# Gallus gallus Uncharacterized protein (PUDP)

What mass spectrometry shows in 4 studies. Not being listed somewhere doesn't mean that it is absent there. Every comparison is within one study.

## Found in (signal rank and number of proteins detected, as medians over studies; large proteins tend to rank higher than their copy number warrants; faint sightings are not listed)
liver; rank 1700 of 5300 (1 study)
brain; rank 2400 of 6300 (1 study)
chondrogenic micromass culture; rank 2400 of 5900 (1 study)

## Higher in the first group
day 15 vs day 1 of chondrogenic culture [chondrogenic micromass cultures from chicken embryonic limb bud chondroprogenitor cells]: 1.5x (n=3)
day 6 vs day 1 of chondrogenic culture [chondrogenic micromass cultures from chicken embryonic limb bud chondroprogenitor cells]: 1.6x (n=3)

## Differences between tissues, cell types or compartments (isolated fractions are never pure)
migrasomes (collagen) vs cell body [Gallus gallus embryo cells]: 1.3x lower (n=3)
migrasomes (trypsin) vs cell body [Gallus gallus embryo cells]: 1.7x lower (n=2)